**Rattus norvegicus Ccdc112 (Coiled-coil domain containing 112) [D4A095]**

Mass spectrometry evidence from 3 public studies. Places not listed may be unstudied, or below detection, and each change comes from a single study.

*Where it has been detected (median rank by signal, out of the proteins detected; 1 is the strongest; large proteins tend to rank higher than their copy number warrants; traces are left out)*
neurointermediate lobe of pituitary — rank 4300 of 7300 (2 studies, 4200 to 4400)
INS-1E cells — rank 6800 of 10000 (1 study)

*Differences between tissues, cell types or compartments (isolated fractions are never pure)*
nucleus vs total lysate, in Rattus norvegicus INS-1E cells: 3× higher (n=3)